== Spata2 (Spermatogenesis-associated protein 2), Rattus norvegicus ==

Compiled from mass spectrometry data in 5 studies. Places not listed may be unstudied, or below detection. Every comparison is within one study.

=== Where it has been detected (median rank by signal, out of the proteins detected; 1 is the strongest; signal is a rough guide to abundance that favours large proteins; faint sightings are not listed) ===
- spinal cord — no. 2700 of 6000 (2 studies, 2000 to 3300)
- lateral septum — no. 2500 of 3800 (1 study)
- hippocampus — no. 5100 of 8500 (2 studies)